## MT-ND4 (NADH-ubiquinone oxidoreductase chain 4), Equus caballus [P48655]

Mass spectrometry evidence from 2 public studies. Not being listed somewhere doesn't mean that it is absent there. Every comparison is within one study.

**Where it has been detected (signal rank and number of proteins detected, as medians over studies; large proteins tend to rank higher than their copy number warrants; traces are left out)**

  left ventricle  rank 1100 of 3600 (2 studies, 890 to 1200)
  right atrium  rank 1300 of 3900 (2 studies, 1000 to 1600)
  right ventricle  rank 1500 of 4600 (1 study)
  left atrium  rank 1700 of 3800 (2 studies, 1600 to 1800)